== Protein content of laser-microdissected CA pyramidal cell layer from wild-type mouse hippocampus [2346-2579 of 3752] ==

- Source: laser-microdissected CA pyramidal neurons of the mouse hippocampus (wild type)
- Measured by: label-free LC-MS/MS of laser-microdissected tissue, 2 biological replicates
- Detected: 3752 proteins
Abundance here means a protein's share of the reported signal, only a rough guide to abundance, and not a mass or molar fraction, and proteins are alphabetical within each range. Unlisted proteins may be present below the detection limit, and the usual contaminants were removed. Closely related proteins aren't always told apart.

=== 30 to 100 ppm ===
- Abcb7 Iron-sulfur clusters transporter ABCB7, mitochondrial [Q61102]
- Abcf1 ATP-binding cassette sub-family F member 1 [Q6P542]
- Abhd10 Palmitoyl-protein thioesterase ABHD10, mitochondrial [Q6PE15]
- Abhd11 sn-1-specific diacylglycerol lipase ABHD11 [Q8K4F5]
- Abhd14b Putative protein-lysine deacylase ABHD14B [Q8VCR7]
- Abhd16a Phosphatidylserine lipase ABHD16A [Q9Z1Q2]
- Acadm Medium-chain specific acyl-CoA dehydrogenase, mitochondrial [P45952]
- Acot11 Acyl-coenzyme A thioesterase 11 [Q8VHQ9]
- Akap8l A-kinase anchor protein 8-like [Q9R0L7]
- Aktip AKT-interacting protein [Q64362]
- Alad Delta-aminolevulinic acid dehydratase [P10518]
- Aldh4a1 Delta-1-pyrroline-5-carboxylate dehydrogenase, mitochondrial [Q8CHT0]
- Ank1 Ankyrin-1 [Q02357]
- Ankfy1 Rabankyrin-5 [Q810B6]
- Apbb1 Amyloid beta precursor protein binding family B member 1 [Q9QXJ1]
- Aprt Adenine phosphoribosyltransferase [P08030]
- Arhgap12 Rho GTPase-activating protein 12 [Q8C0D4]
- Arrb1 Beta-arrestin-1 [Q8BWG8]
- Asl Argininosuccinate lyase [Q91YI0]
- Atp13a1 Endoplasmic reticulum transmembrane helix translocase [Q9EPE9]
- Bag5 BAG family molecular chaperone regulator 5 [Q8CI32]
- Bcas2 Pre-mRNA-splicing factor SPF27 [Q9D287]
- Brsk1 Serine/threonine-protein kinase BRSK1 [Q5RJI5]
- C1qa Complement C1q subcomponent subunit A [P98086]
- C1ql3 Complement C1q-like protein 3 [Q9ESN4]
- Cacna1e Voltage-dependent R-type calcium channel subunit alpha-1E [Q61290]
- Camk2n1 Calcium/calmodulin-dependent protein kinase II inhibitor 1 [Q6QWF9]
- Camkk1 Calcium/calmodulin-dependent protein kinase kinase 1 [Q8VBY2]
- Capza1 F-actin-capping protein subunit alpha-1 [P47753]
- Carmil2 Capping protein, Arp2/3 and myosin-I linker protein 2 [Q3V3V9]
- Ccdc136 Coiled-coil domain-containing protein 136 [Q3TVA9]
- Ccdc43 Coiled-coil domain-containing protein 43 [Q9CR29]
- Cd82 CD82 antigen [P40237]
- Cdc16 Cell division cycle protein 16 homolog [Q8R349]
- Cdh13 Cadherin-13 [Q9WTR5]
- Chd5 Chromodomain-helicase-DNA-binding protein 5 [A2A8L1]
- Chn1 N-chimaerin [Q91V57]
- Chordc1 Cysteine and histidine-rich domain-containing protein 1 [Q9D1P4]
- Cisd2 CDGSH iron-sulfur domain-containing protein 2 [Q9CQB5]
- Clns1a Methylosome subunit pICln [Q61189]
- Clvs2 Clavesin-2 [Q8BG92]
- Cog7 Conserved oligomeric Golgi complex subunit 7 [Q3UM29]
- Commd2 COMM domain-containing protein 2 [Q8BXC6]
- Commd3 COMM domain-containing protein 3 [Q63829]
- Comt Catechol O-methyltransferase [O88587]
- Comtd1 Catechol O-methyltransferase domain-containing protein 1 [Q8BIG7]
- Cryl1 Lambda-crystallin homolog [Q99KP3]
- Dag1 Dystroglycan 1 [Q62165]
- Dap3 Small ribosomal subunit protein mS29 [Q9ER88]
- Ddi2 Protein DDI1 homolog 2 [A2ADY9]
- Ddx19a ATP-dependent RNA helicase DDX19A [Q61655]
- Ddx46 Probable ATP-dependent RNA helicase DDX46 [Q569Z5]
- Ddx50 ATP-dependent RNA helicase DDX50 [Q99MJ9]
- Dgkz Diacylglycerol kinase zeta [Q80UP3]
- Dhx36 ATP-dependent DNA/RNA helicase DHX36 [Q8VHK9]
- Diaph2 Protein diaphanous homolog 2 [O70566]
- Dip2a Disco-interacting protein 2 homolog A [Q8BWT5]
- Dlgap3 Disks large-associated protein 3 [Q6PFD5]
- Dmxl1 DmX-like protein 1 [Q6PNC0]
- Dnajb14 DnaJ homolog subfamily B member 14 [Q149L6]
- Dnajc10 DnaJ homolog subfamily C member 10 [Q9DC23]
- Dnajc3 DnaJ homolog subfamily C member 3 [Q91YW3]
- Ebp 3-beta-hydroxysteroid-Delta(8),Delta(7)-isomerase [P70245]
- Echdc1 Ethylmalonyl-CoA decarboxylase [Q9D9V3]
- Eci2 Enoyl-CoA delta isomerase 2 [Q9WUR2]
- Egfr Epidermal growth factor receptor [Q01279]
- Eif2a Eukaryotic translation initiation factor 2A [Q8BJW6]
- Eif2b5 Translation initiation factor eIF2B subunit epsilon [Q8CHW4]
- Eif6 Eukaryotic translation initiation factor 6 [O55135]
- Eipr1 EARP and GARP complex-interacting protein 1 [Q8K0G5]
- Elmod1 ELMO domain-containing protein 1 [Q3V1U8]
- Elp1 Elongator complex protein 1 [Q7TT37]
- Elp2 Elongator complex protein 2 [Q91WG4]
- Enah Protein enabled homolog [Q03173]
- Erc1 ELKS/Rab6-interacting/CAST family member 1 [Q99MI1]
- Exoc4 Exocyst complex component 4 [O35382]
- Exoc5 Exocyst complex component 5 [Q3TPX4]
- Exoc6b Exocyst complex component 6B [A6H5Z3]
- Extl2 Exostosin-like 2 [Q9ES89]
- Faf2 FAS-associated factor 2 [Q3TDN2]
- Fam136a Protein FAM136A [Q9CR98]
- Fam162a Protein FAM162A [Q9D6U8]
- Fam234b Protein FAM234B [Q8BYI8]
- Fbxo41 F-box only protein 41 [Q6NS60]
- Fermt2 Fermitin family homolog 2 [Q8CIB5]
- Fhl1 Four and a half LIM domains protein 1 [P97447]
- Fmnl2 Formin-like protein 2 [A2APV2]
- Fsd1 Fibronectin type III and SPRY domain-containing protein 1 [Q7TPM6]
- Fxn Frataxin, mitochondrial [O35943]
- G6pdx Glucose-6-phosphate 1-dehydrogenase X [Q00612]
- Gabbr2 Gamma-aminobutyric acid type B receptor subunit 2 [Q80T41]
- Gabrb1 Gamma-aminobutyric acid receptor subunit beta-1 [P50571]
- Galk2 N-acetylgalactosamine kinase [Q68FH4]
- Galnt16 Polypeptide N-acetylgalactosaminyltransferase 16 [Q9JJ61]
- Gatad2b Transcriptional repressor p66-beta [Q8VHR5]
- Gclm Glutamate--cysteine ligase regulatory subunit [O09172]
- Gfm1 Elongation factor G, mitochondrial [Q8K0D5]
- Gga1 ADP-ribosylation factor-binding protein GGA1 [Q8R0H9]
- Gltp Glycolipid transfer protein [Q9JL62]
- Gng13 Guanine nucleotide-binding protein G(I)/G(S)/G(O) subunit gamma-13 [Q9JMF3]
- Golm2 Protein GOLM2 [Q6P2L7]
- Gramd1b Protein Aster-B [Q80TI0]
- Gtpbp1 GTP-binding protein 1 [O08582]
- H1-2 Histone H1.2 [P15864]
- Hao2 2-Hydroxyacid oxidase 2 [Q9NYQ2]
- Hnmt Histamine N-methyltransferase [Q91VF2]
- Hsd17b12 Very-long-chain 3-oxoacyl-CoA reductase [O70503]
- Htatsf1 17S U2 SnRNP complex component HTATSF1 [Q8BGC0]
- Iqgap2 Ras GTPase-activating-like protein IQGAP2 [Q3UQ44]
- Iqsec2 IQ motif and SEC7 domain-containing protein 2 [Q5DU25]
- Iqsec3 IQ motif and SEC7 domain-containing protein 3 [Q3TES0]
- Kalrn Kalirin [A2CG49]
- Kctd4 BTB/POZ domain-containing protein KCTD4 [Q9D7X1]
- Kiaa1549 UPF0606 protein KIAA1549 [Q68FD9]
- Kif3a Kinesin-like protein KIF3A [P28741]
- Lnpep Leucyl-cystinyl aminopeptidase [Q8C129]
- Lrrc4b Leucine-rich repeat-containing protein 4B [P0C192]
- Lrrtm1 Leucine-rich repeat transmembrane neuronal protein 1 [Q8K377]
- Lsm4 U6 snRNA-associated Sm-like protein LSm4 [Q9QXA5]
- Maob Amine oxidase [flavin-containing] B [Q8BW75]
- Mapk8ip3 C-Jun-amino-terminal kinase-interacting protein 3 [Q9ESN9]
- Mettl26 Methyltransferase-like 26 [Q9DCS2]
- Mia2 Melanoma inhibitory activity protein 2 [Q91ZV0]
- Mical3 [F-actin]-monooxygenase MICAL3 [Q8CJ19]
- Micos10 MICOS complex subunit Mic10 [Q7TNS2]
- Mpp3 MAGUK p55 subfamily member 3 [O88910]
- Mrpl12 Large ribosomal subunit protein bL12m [Q9DB15]
- Mta2 Metastasis-associated protein MTA2 [Q9R190]
- Mtmr2 Phosphatidylinositol-3,5-bisphosphate 3-phosphatase MTMR2 [Q9Z2D1]
- Mydgf Myeloid-derived growth factor [Q9CPT4]
- Ndufaf2 NADH dehydrogenase [ubiquinone] 1 alpha subcomplex assembly factor 2 [Q59J78]
- Nedd4 E3 ubiquitin-protein ligase NEDD4 [P46935]
- Nenf Neudesin [Q9CQ45]
- Ngef Ephexin-1 [Q8CHT1]
- Nup160 Nuclear pore complex protein Nup160 [Q9Z0W3]
- Nup35 Nucleoporin NUP35 [Q8R4R6]
- Ogfod1 Prolyl 3-hydroxylase OGFOD1 [Q3U0K8]
- Osbpl8 Oxysterol-binding protein-related protein 8 [B9EJ86]
- Paip1 Polyadenylate-binding protein-interacting protein 1 [Q8VE62]
- Pam Peptidyl-glycine alpha-amidating monooxygenase [P97467]
- Pam16 Mitochondrial import inner membrane translocase subunit TIM16 [Q9CQV1]
- Parp1 Poly [ADP-ribose] polymerase 1 [P11103]
- Pde1b Dual specificity calcium/calmodulin-dependent 3',5'-cyclic nucleotide phosphodiesterase 1B [Q01065]
- Pdpr Pyruvate dehydrogenase phosphatase regulatory subunit, mitochondrial [Q7TSQ8]
- Pef1 Peflin [Q8BFY6]
- Pgam2 Phosphoglycerate mutase 2 [O70250]
- Pik3r4 Phosphoinositide 3-kinase regulatory subunit 4 [Q8VD65]
- Pithd1 PITH domain-containing protein 1 [Q8BWR2]
- Pla2g15 Lysosomal phospholipase A and acyltransferase [Q8VEB4]
- Poglut1 Protein O-glucosyltransferase 1 [Q8BYB9]
- Poldip2 Polymerase delta-interacting protein 2 [Q91VA6]
- Ppil1 Peptidyl-prolyl cis-trans isomerase-like 1 [Q9D0W5]
- Ppp2r5b Serine/threonine-protein phosphatase 2A 56 kDa regulatory subunit beta isoform [Q6PD28]
- Ppp6r2 Serine/threonine-protein phosphatase 6 regulatory subunit 2 [Q8R3Q2]
- Ppp6r3 Serine/threonine-protein phosphatase 6 regulatory subunit 3 [Q922D4]
- Prpf4 U4/U6 small nuclear ribonucleoprotein Prp4 [Q9DAW6]
- Prpf6 Pre-mRNA-processing factor 6 [Q91YR7]
- Prpsap1 Phosphoribosyl pyrophosphate synthase-associated protein 1 [Q9D0M1]
- Prpsap2 Phosphoribosyl pyrophosphate synthase-associated protein 2 [Q8R574]
- Ptgds Prostaglandin-H2 D-isomerase [O09114]
- Ptgr3 Prostaglandin reductase-3 [Q8BGC4]
- Ptprn2 Receptor-type tyrosine-protein phosphatase N2 [P80560]
- Pycr2 Pyrroline-5-carboxylate reductase 2 [Q922Q4]
- Rab9b Ras-related protein Rab-9B [Q8BHH2]
- Rabgap1 Rab GTPase-activating protein 1 [A2AWA9]
- Rabl6 Rab-like protein 6 [Q5U3K5]
- Rbm17 Splicing factor 45 [Q8JZX4]
- Rin1 Ras and Rab interactor 1 [Q921Q7]
- Rps6ka1 Ribosomal protein S6 kinase alpha-1 [P18653]
- Rragc Ras-related GTP-binding protein C [Q99K70]
- Sarm1 NAD(+) hydrolase SARM1 [Q6PDS3]
- Sccpdh Saccharopine dehydrogenase-like oxidoreductase [Q8R127]
- Scfd2 Sec1 family domain-containing protein 2 [Q8BTY8]
- Sdf4 45 kDa calcium-binding protein [Q61112]
- Sec11c Signal peptidase complex catalytic subunit SEC11C [Q9D8V7]
- Sephs1 Selenide, water dikinase 1 [Q8BH69]
- Septin4 Septin-4 [P28661]
- Serpina3k Serine protease inhibitor A3K [P07759]
- Sf3b6 Splicing factor 3B subunit 6 [P59708]
- Shank1 SH3 and multiple ankyrin repeat domains protein 1 [D3YZU1]
- Shfl Shiftless antiviral inhibitor of ribosomal frameshifting protein homolog [Q8CAK3]
- Slc16a1 Monocarboxylate transporter 1 [P53986]
- Slc25a46 Mitochondrial outer membrane protein SLC25A46 [Q9CQS4]
- Slc39a10 Zinc transporter ZIP10 [Q6P5F6]
- Slc6a7 Sodium-dependent proline transporter [Q6PGE7]
- Slc7a5 Large neutral amino acids transporter small subunit 1 [Q9Z127]
- Slirp SRA stem-loop-interacting RNA-binding protein, mitochondrial [Q9D8T7]
- Smap2 Stromal membrane-associated protein 2 [Q7TN29]
- Smpd3 Sphingomyelin phosphodiesterase 3 [Q9JJY3]
- Sncg Gamma-synuclein [Q9Z0F7]
- Snx5 Sorting nexin-5 [Q9D8U8]
- Snx6 Sorting nexin-6 [Q6P8X1]
- Ssbp2 Single-stranded DNA-binding protein 2 [Q9CYZ8]
- Ssrp1 FACT complex subunit SSRP1 [Q08943]
- Sv2c Synaptic vesicle glycoprotein 2C [Q69ZS6]
- Svop Synaptic vesicle 2-related protein [Q8BFT9]
- Swi5 DNA repair protein SWI5 homolog [Q8K3D3]
- Syap1 Synapse-associated protein 1 [Q9D5V6]
- Syn3 Synapsin-3 [Q8JZP2]
- Tbc1d10b TBC1 domain family member 10B [Q8BHL3]
- Thyn1 Thymocyte nuclear protein 1 [Q91YJ3]
- Tigar Fructose-2,6-bisphosphatase TIGAR [Q8BZA9]
- Tmem33 Transmembrane protein 33 [Q9CR67]
- Tom1 Target of Myb1 membrane trafficking protein [O88746]
- Tomm40 Mitochondrial import receptor subunit TOM40 homolog [Q9QYA2]
- Trappc5 Trafficking protein particle complex subunit 5 [Q9CQA1]
- Trappc6b Trafficking protein particle complex subunit 6B [Q9D289]
- Trim32 E3 ubiquitin-protein ligase TRIM32 [Q8CH72]
- Ttc1 Tetratricopeptide repeat protein 1 [Q91Z38]
- Ttc7b Tetratricopeptide repeat protein 7B [E9Q6P5]
- Ttll12 Tubulin--tyrosine ligase-like protein 12 [Q3UDE2]
- Txndc12 Thioredoxin domain-containing protein 12 [Q9CQU0]
- Uba3 NEDD8-activating enzyme E1 catalytic subunit [Q8C878]
- Uba6 Ubiquitin-like modifier-activating enzyme 6 [Q8C7R4]
- Ubl7 Ubiquitin-like protein 7 [Q91W67]
- Ubqln4 Ubiquilin-4 [Q99NB8]
- Ufc1 Ubiquitin-fold modifier-conjugating enzyme 1 [Q9CR09]
- Ufd1 Ubiquitin recognition factor in ER-associated degradation protein 1 [P70362]
- Usp15 Ubiquitin carboxyl-terminal hydrolase 15 [Q8R5H1]
- Vamp7 Vesicle-associated membrane protein 7 [P70280]
- Vipas39 Spermatogenesis-defective protein 39 homolog [Q8BGQ1]
- Vps13c Intermembrane lipid transfer protein VPS13C [Q8BX70]
- Vps16 Vacuolar protein sorting-associated protein 16 homolog [Q920Q4]
- Vps25 Vacuolar protein-sorting-associated protein 25 [Q9CQ80]
- Vps33b Vacuolar protein sorting-associated protein 33B [P59016]
- Vwa5a von Willebrand factor A domain-containing protein 5A [Q99KC8]
- Washc5 WASH complex subunit 5 [Q8C2E7]
- Wdr48 WD repeat-containing protein 48 [Q8BH57]
- Wdr54 WD repeat-containing protein 54 [Q9R0D8]
- Wdr82 WD repeat-containing protein 82 [Q8BFQ4]
- Xrn2 5'-3' exoribonuclease 2 [Q9DBR1]
- Zc3h15 Zinc finger CCCH domain-containing protein 15 [Q3TIV5]
- Znf512 Zinc finger protein 512 [Q69Z99]
- Znf638 Zinc finger protein 638 [Q61464]